SEC31A (Protein transport protein Sec31A) in Equus caballus

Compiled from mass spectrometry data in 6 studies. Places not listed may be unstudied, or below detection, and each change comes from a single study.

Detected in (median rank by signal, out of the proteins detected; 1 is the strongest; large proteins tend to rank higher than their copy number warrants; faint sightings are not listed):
myofibroblasts: no. 340 of 3200 (1 study)
common digital extensor tendon: no. 840 of 3800 (1 study)
articular cartilage: no. 770 of 3000 (1 study)
superficial digital flexor tendon: no. 980 of 4600 (1 study)
deep digital flexor tendon: no. 940 of 3900 (1 study)
endometrium: no. 700 of 2000 (1 study)
right atrium: no. 1100 of 4800 (1 study)
right ventricle: no. 1200 of 4600 (1 study)
left ventricle: no. 1300 of 4500 (1 study)
left atrium: no. 1600 of 3800 (2 studies, 1200 to 2000)